Sus scrofa NP_001231936.1 (basic leucine zipper and W2 domain-containing protein 2)

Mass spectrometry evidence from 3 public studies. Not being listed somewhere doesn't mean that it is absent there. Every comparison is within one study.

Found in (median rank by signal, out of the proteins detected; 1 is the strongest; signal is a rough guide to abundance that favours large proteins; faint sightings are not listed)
* skeletal muscle (thigh)  no. 800 of 1700 (1 study)
* skeletal muscle (upper arm)  no. 780 of 1600 (1 study)
* skeletal muscle  no. 790 of 1400 (1 study)
* muscle satellite cells  no. 1600 of 2700 (1 study)